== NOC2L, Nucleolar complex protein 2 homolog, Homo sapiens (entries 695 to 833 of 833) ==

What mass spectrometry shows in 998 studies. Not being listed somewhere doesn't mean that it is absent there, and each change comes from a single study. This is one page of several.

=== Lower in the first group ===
day 7 of neuronal induction vs undifferentiated iPSCs — human iPSC-derived cells carrying doxycycline-inducible NGN2, cultured feeder-free — 2.2× (n=3)
day 14 of neuronal induction vs undifferentiated iPSCs — human iPSC-derived cells carrying doxycycline-inducible NGN2, cultured feeder-free — 2.2× (n=3)
day 60 vs day 5 of maturation, cTnC D65A mutant — human iPSC-derived cardiomyocytes — 5× (n=3)
iPSC-derived endothelial cells (day 21) vs undifferentiated iPSCs — human iPSC-derived endothelial cells vs human induced pluripotent stem cells — 3.9× (n=3)
day 17 of differentiation vs day 0 — human induced pluripotent stem cells differentiated into keratinocytes in culture — 3× (n=5)
day 7 of neuronal differentiation vs undifferentiated iPSCs — human KOLF2.1J iPSCs differentiated into neurons in culture — 1.5× (n=5)
day 10 of neuronal differentiation vs undifferentiated iPSCs — human KOLF2.1J iPSCs differentiated into neurons in culture — 2.6× (n=5)
day 14 of neuronal differentiation vs undifferentiated iPSCs — human KOLF2.1J iPSCs differentiated into neurons in culture — 3.1× (n=5)
day 21 of neuronal differentiation vs undifferentiated iPSCs — human KOLF2.1J iPSCs differentiated into neurons in culture — 3× (n=5)
day 28 of neuronal differentiation vs undifferentiated iPSCs — human KOLF2.1J iPSCs differentiated into neurons in culture — 4.6× (n=5)
day 21 of differentiation vs day 0 iPSCs — human Ff-I01 iPSCs differentiated into hepatocyte-like cells in 2D culture — 1.9× (n=3)
heat shock (0 h recovery) vs mock shock — NP-40-soluble proteins of human K562 cells — 1.6× (n=3)
heat shock (1 h recovery) vs mock shock — NP-40-soluble proteins of human K562 cells — 1.7× (n=3)
heat shock (2 h recovery) vs mock shock — NP-40-soluble proteins of human K562 cells — 1.8× (n=3)
heat shock (3 h recovery) vs mock shock — NP-40-soluble proteins of human K562 cells — 1.7× (n=3)
MYLIP knockdown vs non-targeting control — lysosomes isolated by Lyso-IP from human K562 CRISPRi cells (total lysosomal extract) — 1.9× (n=3)
ATP6V1E1 knockdown vs non-targeting control — lysosomes isolated by Lyso-IP from human K562 CRISPRi cells (total lysosomal extract) — 3.9× (n=3)
LNCaP prostate cancer cells vs benign RWPE-1 cells, both in MEM — human LNCaP prostate cancer cells vs human RWPE-1 benign prostate epithelial cells — 1.6× (n=3)
day 15 of differentiation vs day 0, wild type — human LUHMES cells differentiated towards neurons in culture — 3.9× (n=3)
TGF-β1 (10 days) vs untreated — human MCF10A cells — 1.5× (n=2)
co-culture with neural progenitor cells vs spheroids alone — human MCF-7 breast cancer cells FACS-sorted from 3D spheroids — 1.4× (n=4)
long-term estrogen-deprived (LTED) cells in their own estrogen-free medium vs parental cells in normal medium — human MCF7 breast cancer cells — 1.5× (n=3)
long-term estrogen deprivation vs parental regular medium — human MCF7 breast cancer cells — 1.6× (n=3)
palbociclib (7 days) vs DMSO, in serum-containing medium — human MDA-MB-231 breast cancer cells — 1.8× (n=2)
palbociclib (7 days) vs DMSO, serum-free medium for the last 24 h — human MDA-MB-231 breast cancer cells — 1.4× (n=3)
MDA-MB-231 triple-negative breast cancer cells vs non-tumorigenic MCF-10A cells — human MDA-MB-231 breast cancer cells vs human MCF-10A breast epithelial cells — 2× (n=9)
IGF1 supplementation vs none, day 7 of differentiation — primary human myotubes differentiated in culture from skeletal muscle myoblasts in serum-free medium — 1.6× (n=4)
IGF1 supplementation vs none, day 10 of differentiation — primary human myotubes differentiated in culture from skeletal muscle myoblasts in serum-free medium — 1.5× (n=4)
day 10 vs day 1 of differentiation, with IGF1 — primary human myotubes differentiated in culture from skeletal muscle myoblasts in serum-free medium — 1.8× (n=4)
neural progenitor cells vs pluripotent stem cells — neural progenitor cells differentiated from human induced pluripotent stem cells vs human induced pluripotent stem cells — 2.8× (n=6)
day 21 neural stem cells vs day 0 iPSCs — 3D neural stem cell spheroids derived from human SBAD2 iPSCs by neural induction vs human SBAD2 induced pluripotent stem cells — 2.4× (n=5)
wheldone (1 µM, 24 h) vs DMSO — human OV231 ovarian cancer cells — 1.6× (n=3)
RMC-7977 (168 h) vs DMSO — human PANC-1 pancreatic cancer cells — 1.6× (n=3)
5 uM brequinar (7 days) vs DMSO — human PaTu-8902 pancreatic cancer cells — 1.6× (n=3)
PC3 prostate cancer cells vs benign RWPE-1 cells, both in MEM — human PC3 prostate cancer cells vs human RWPE-1 benign prostate epithelial cells — 2× (n=3)
day 8 vs day 0 of neuronal induction, 2D culture — human ReNcell neural stem cells differentiated into neurons — 2× (n=2)
day 18 vs day 0 of neuronal induction, 2D culture — human ReNcell neural stem cells differentiated into neurons — 1.9× (n=2)
day 3 vs day 0 of neuronal induction, 3D culture — human ReNcell neural stem cells differentiated into neurons — 1.5× (n=2)
differentiated vs undifferentiated, wild type — human SH-SY5Y neuroblastoma cells — 1.8× (n=3)
FT671 vs DMSO, undifferentiated — human SH-SY5Y neuroblastoma cells — 1.6× (n=3)
retinoic acid in 10% FBS for 6 days vs undifferentiated — human SH-SY5Y neuroblastoma cells — 1.6× (n=3)
retinoic acid in 3% FBS for 6 days vs undifferentiated — human SH-SY5Y neuroblastoma cells — 1.9× (n=3)
retinoic acid then retinoic acid plus TPA in 3% FBS for 6 days vs undifferentiated — human SH-SY5Y neuroblastoma cells — 2.3× (n=3)
2 days after wounding vs 1 day after wounding — full-thickness skin biopsies from leg wounds of healthy older adults — 1.5× (n=14)
4 days vs 0 min of differentiation — human pluripotent stem cells differentiating into cerebral organoids — 1.3× (n=4)
8 days vs 0 min of differentiation — human pluripotent stem cells differentiating into cerebral organoids — 1.5× (n=4)

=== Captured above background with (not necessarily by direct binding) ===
45S rRNA FISH+ labeling vs control — streptavidin pull-downs of biotinylated proteins from fixed human cultured cells — quantified only in 45S rRNA FISH+ (n=3)
BirA*-GR pull-down vs BirA* alone, both with dexamethasone — BioID streptavidin pull-downs of BirA*-GR from human Flp-In T-REx 293 cells vs streptavidin pull-downs of BirA* control from human Flp-In T-REx 293 cells — 4.7× (n=2)
ADAR1 p110 wild-type bait vs GFP control bait, no interferon — tagged-bait pull-downs from human Flp-In T-REx 293 cells — quantified only in p110 WT untreated (n=3)
ADAR1 p150 wild-type bait vs GFP control bait, no interferon — tagged-bait pull-downs from human Flp-In T-REx 293 cells — quantified only in p150 WT untreated (n=2)
SRBD1-HA pull-down vs parental cells without HA tag — anti-HA pull-downs from formaldehyde-crosslinked human HAP1 cells — 2.1× (n=4)
anti-Protrudin immunoprecipitation vs no-antibody control — immunoprecipitates from DSP-crosslinked human HCT116 cells — 2.5× (n=3)
PES1-GFP pull-down vs untagged control — anti-GFP pull-downs from human HCT116 cells — 2.6× (n=5)
RPN11-biotin pull-down vs untagged wild-type control, not crosslinked — streptavidin pull-downs from human HCT116 cells — 2.5× (n=2)
ZCCHC4-GFP pull-down vs GFP alone — anti-GFP pull-downs from human HEK293 cells expressing ZCCHC4-GFP vs anti-GFP pull-downs from human HEK293 cells expressing GFP — 3.5× (n=6)
full-length RNPS1-UltraID vs NLS-UltraID control — streptavidin pull-downs of biotinylated proteins from human HEK293 Flp-In T-REx cells expressing Myc-UltraID constructs — 3.1× (n=4)
wild-type GATAD1 pull-down vs non-induced control — anti-FLAG pull-downs from human Flp-In T-REx HEK-293 cells expressing BirA-FLAG-GATAD1 — 2.6× (n=3)
TurboID-RNF10 (24 h) pull-down vs TurboID-eGFP (6 h induction) pull-down — streptavidin pull-downs of biotinylated proteins from human HEK293 Flp-In cells expressing TurboID-RNF10 vs streptavidin pull-downs of biotinylated proteins from human HEK293 Flp-In cells expressing TurboID-eGFP — 2× (n=3)
BmTyr with Cu labeling vs untransfected — human HEK293T cells, nucleus proximity-labeling samples — quantified only in BmTyr Cu (n=3)
wild-type eGFP-FUS co-IP vs FLAG-eGFP control co-IP — anti-GFP co-IPs from human HEK293T cells expressing eGFP-tagged proteins — 5.4× (n=3)
P525L eGFP-FUS co-IP vs FLAG-eGFP control co-IP — anti-GFP co-IPs from human HEK293T cells expressing eGFP-tagged proteins — 7.9× (n=3)
3xFLAG-PDCD11 pull-down vs empty FLAG vector, with non-targeting siRNA — anti-FLAG pull-downs from human HEK293T cells — quantified only in PDCD11 siCTRL (n=3)
3xFLAG-RRP1B pull-down vs empty FLAG vector, with non-targeting siRNA — anti-FLAG pull-downs from human HEK293T cells — quantified only in RRP1B siCTRL (n=3)
wild-type 3xFLAG-RPAP3 pull-down vs empty FLAG vector — anti-FLAG pull-downs from human HEK293T cells — quantified only in RPAP3 WT (n=3)
ZBTB7A-GFP pull-down vs GFP alone — anti-GFP chromatin pull-downs from human HEK293T cells with doxycycline-induced GFP-tagged protein — quantified only in ZBTB7A-GFP (n=2)
FAM134B BiCAP pull-down vs control vector pull-down, both with Torin 1 — anti-GFP BiCAP pull-downs from human HEK293T cells co-expressing V1 and V2 constructs — 3× (n=3)
FLAG-SpCas9 wild type pull-down vs FLAG empty vector — anti-FLAG pull-downs from human HEK293T cells — quantified only in Cas9 WT (n=3)
FLAG-SpCas9 EAAE mutant pull-down vs FLAG empty vector — anti-FLAG pull-downs from human HEK293T cells — quantified only in Cas9 EAAE (n=2)
K1 anti-dsRNA antibody pull-down vs control — anti-dsRNA antibody pull-downs from human HEK293T cell lysate — quantified only in K1 antibody (n=4)
K1 anti-dsRNA antibody pull-down vs control, after RNase T1 treatment — anti-dsRNA antibody pull-downs from RNase T1-treated human HEK293T cell lysate — quantified only in K1 antibody (n=4)
ATG7(2) pull-down vs empty vector pull-down — anti-FLAG pull-downs from human Huh7 cells — 3.3× (n=3)
MBD3-3xFLAG pull-down vs untagged control pull-down — anti-FLAG pull-downs from nuclear extract of human induced pluripotent stem cells — quantified only in MBD3-FLAG (n=3)
His6-Max pull-down vs His6-GFP control pull-down — His6-tagged bait pull-downs on m-IMAC columns from human MCF-7 cell lysate — 3.1× (n=3, technical repeats)
Flag-UBL3 pull-down vs Flag-UBL3 C113/114A mutant pull-down — anti-FLAG pull-downs from human MDA-MB-231 cells — quantified only in Flag-UBL3 (n=3)
STAT1-TurboID vs TurboID-GFP, no IFN-α2 — streptavidin pull-downs of biotinylated proteins from human MRC-5/hTERT lung fibroblasts expressing TurboID fusions — 3.8× (n=3)
NS5 BioID vs negative control — BioID proximity-labelled proteins from human T-REx HEK293 cells — 3× (n=4)
ZBTB48 ChIP vs IgG ChIP — anti-telomere-factor ChIP pull-downs of crosslinked chromatin from human U2OS cells — quantified only in ZBTB48 ChIP (n=4)

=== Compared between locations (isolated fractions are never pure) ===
embryonal carcinoma cells vs foreskin fibroblasts — Homo sapiens — quantified only in EC cells (n=3)
late vs early endosomes, infected without amphotericin B — Homo sapiens A549 cells — 1.6× lower (n=3)
cancer-associated fibroblasts vs cancer cell lines — Homo sapiens — 1.7× lower (n=3)
nucleus vs cytosol, resting cells — Homo sapiens CD4+ T cells — 8.9× higher (n=3)
nucleus vs cytoplasm in mock-infected cells — Homo sapiens cultured cells — 150× higher (n=4)
embryonic stem cells vs foreskin fibroblasts — Homo sapiens — quantified only in hESCs (n=3)
FOXJ1-positive vs FOXJ1-negative epithelium — laser-microdissected epithelial cells from human fallopian tube lesions and high-grade serous carcinoma — 1.9× lower (n=25)
fibroblasts vs iPSCs — Homo sapiens — 1.8× lower (n=3)
foreskin fibroblasts vs H9 embryonic stem cells — Homo sapiens — 1.5× lower (n=3)
foreskin fibroblasts vs HS980 embryonic stem cells — Homo sapiens — 1.9× lower (n=3)
nuclear fraction vs cytoplasmic fraction — Homo sapiens HEK293F cells — 12× higher (n=4)
microsomes vs cell lysate — human HEK293T cells expressing cleavable epitope-tagged REEP5 — 3.2× higher (n=3)
microsomes vs cell lysate — human HEK293T cells expressing cleavable epitope-tagged SEC61b — 2.3× higher (n=3)
HepG2 cells vs PH5CH hepatocytes — Homo sapiens — 1.8× higher (n=3)
HT-29 cells vs iPSCs — Homo sapiens — 1.5× lower (n=3)
HUVECs vs iPSCs — Homo sapiens — 4.8× lower (n=3)
neurites vs somata, wild-type ZNF804A — Homo sapiens iPSC-derived cortical neurons — 2.8× lower (n=5)
KURAMOCHI vs OVSAHO cells — Homo sapiens — 1.7× lower (n=6)
KURAMOCHI vs NIHOVCAR3 cells — Homo sapiens — 1.8× lower (n=6)
nucleus vs whole cell input — human neural stem cells — 2.3× higher (n=4)
nucleus vs cytosol — human neural stem cells — 3.1× higher (n=4)
hSYN1::dTomato+ neurons vs SOX2::EGFP+ progenitors at day 40 — Homo sapiens — 1.3× lower (n=3)
hSYN1::dTomato+ neurons vs SOX2::EGFP+ progenitors at day 60 — Homo sapiens — 1.3× lower (n=3)

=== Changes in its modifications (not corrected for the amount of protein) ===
K245 acetylation (Q9Y3T9): HDAC3 knockout with catalytically inactive HDAC3 vs wild type — human HAP1 cells — 1.4× higher (n=3)
K516 acetylation (Q9Y3T9): HDAC3 knockout with catalytically inactive HDAC3 vs wild type — human HAP1 cells — 1.4× higher (n=3)
S49 phosphorylation (Q9Y3T9): vincristine vs untreated — human BE(2)-C MYCN-amplified neuroblastoma cells — 1.6× lower (n=3)
S49 phosphorylation (Q9Y3T9): MRTX1257 (24 h) vs DMSO — human MIA PaCa-2 pancreatic cancer cells — 1.6× lower (n=4)
S49 phosphorylation (Q9Y3T9): copanlisib plus subasumstat (24 h) vs vehicle control (24 h) — human pancreatic ductal adenocarcinoma cells — 2.1× lower (n=3)
S49 phosphorylation (Q9Y3T9): okadaic acid vs untreated — human retinal pigment epithelial cells — 1.5× lower (n=3)
S49 phosphorylation (Q9Y3T9): differentiated adipocytes (solvent) vs preadipocytes — differentiated human SGBS adipocytes at day 12 vs human SGBS preadipocytes — 2.4× higher (n=4)
S49 phosphorylation (Q9Y3T9): 4 days vs 0 min of differentiation — human pluripotent stem cells differentiating into cerebral organoids — 1.9× lower (n=4)
S49 phosphorylation (Q9Y3T9): 8 days vs 0 min of differentiation — human pluripotent stem cells differentiating into cerebral organoids — 2.8× lower (n=4)
S49 phosphorylation (Q9Y3T9): 10 µM ALGERNON (72 h) vs untreated — human U251 glioblastoma cells — 1.7× higher (n=4)
S56 phosphorylation (Q9Y3T9): hypoxia and glucose deprivation vs normoxia and glucose-replete — human 5637 bladder cancer cells — 2.5× lower (n=3)
S56 phosphorylation (Q9Y3T9): Salmonella infection (30 min) vs uninfected — human HCT116 cells — 1.7× lower (n=3)
S56 phosphorylation (Q9Y3T9): activation for 6 h vs unstimulated — human Jurkat T cells — 1.9× higher (n=3)
S56 phosphorylation (Q9Y3T9): z-VAD-FMK added to carfilzomib vs carfilzomib alone — human MM.1S multiple myeloma cells — 8× lower (n=3)
S56 phosphorylation (Q9Y3T9): okadaic acid vs untreated — human retinal pigment epithelial cells — 1.5× lower (n=3)
S56 phosphorylation (Q9Y3T9): 1 day vs 0 min of differentiation — human pluripotent stem cells differentiating into cerebral organoids — 1.3× lower (n=4)
S56 phosphorylation (Q9Y3T9): 4 days vs 0 min of differentiation — human pluripotent stem cells differentiating into cerebral organoids — 2.7× lower (n=4)
S56 phosphorylation (Q9Y3T9): 8 days vs 0 min of differentiation — human pluripotent stem cells differentiating into cerebral organoids — 3.6× lower (n=4)
S56 phosphorylation (Q9Y3T9): 10 µM ALGERNON (72 h) vs untreated — human U251 glioblastoma cells — 1.7× higher (n=4)
S58 phosphorylation (Q9Y3T9): copanlisib (24 h) vs vehicle control (24 h) — human pancreatic ductal adenocarcinoma cells — 3.5× lower (n=3)
S58 phosphorylation (Q9Y3T9): copanlisib plus subasumstat (24 h) vs vehicle control (24 h) — human pancreatic ductal adenocarcinoma cells — 3.6× lower (n=3)
S58 phosphorylation (Q9Y3T9): 1 day vs 0 min of differentiation — human pluripotent stem cells differentiating into cerebral organoids — 1.3× lower (n=4)
S58 phosphorylation (Q9Y3T9): 4 days vs 0 min of differentiation — human pluripotent stem cells differentiating into cerebral organoids — 2.2× lower (n=4)
S58 phosphorylation (Q9Y3T9): 8 days vs 0 min of differentiation — human pluripotent stem cells differentiating into cerebral organoids — 2.6× lower (n=4)
S672 phosphorylation (Q9Y3T9): overnight delay vs direct processing, both snap-frozen — mononuclear cells from acute myeloid leukemia patient blood, snap-frozen — 2.1× lower (n=2)
S672 phosphorylation (Q9Y3T9): okadaic acid vs untreated — human retinal pigment epithelial cells — 1.4× lower (n=3)
S672 phosphorylation (Q9Y3T9): DYRK1B-SFB overexpression (doxycycline, 36 h) vs DYRK1B control line — human RPE1 epithelial cells — 4.8× lower (n=2)
S672 phosphorylation (Q9Y3T9): 2 µM rosiglitazone vs solvent control — differentiated human SGBS adipocytes at day 12 — 2.5× higher (n=4)
S672 phosphorylation (Q9Y3T9): differentiated adipocytes (solvent) vs preadipocytes — differentiated human SGBS adipocytes at day 12 vs human SGBS preadipocytes — 1.8× lower (n=4)
S672 phosphorylation (Q9Y3T9): 4 days vs 0 min of differentiation — human pluripotent stem cells differentiating into cerebral organoids — 1.5× lower (n=4)
S672 phosphorylation (Q9Y3T9): 8 days vs 0 min of differentiation — human pluripotent stem cells differentiating into cerebral organoids — 1.7× lower (n=4)
S672 phosphorylation (Q9Y3T9): MRTX1257 (24 h) vs DMSO — human SW837 colorectal cancer cells — 1.6× higher (n=4)
S672 phosphorylation (Q9Y3T9): MRTX1257 (72 h) vs DMSO — human SW837 colorectal cancer cells — 1.7× higher (n=4)
S673 phosphorylation (Q9Y3T9): overnight delay vs direct processing, both snap-frozen — mononuclear cells from acute myeloid leukemia patient blood, snap-frozen — 2.1× lower (n=2)
S673 phosphorylation (Q9Y3T9): okadaic acid vs untreated — human retinal pigment epithelial cells — 1.4× lower (n=3)
S673 phosphorylation (Q9Y3T9): 2 µM rosiglitazone vs solvent control — differentiated human SGBS adipocytes at day 12 — 2.4× higher (n=4)
S673 phosphorylation (Q9Y3T9): MRTX1257 (24 h) vs DMSO — human SW837 colorectal cancer cells — 1.4× higher (n=4)
S673 phosphorylation (Q9Y3T9): MRTX1257 (72 h) vs DMSO — human SW837 colorectal cancer cells — 1.7× higher (n=4)
T678 phosphorylation (Q9Y3T9): okadaic acid vs untreated — human retinal pigment epithelial cells — 1.3× lower (n=3)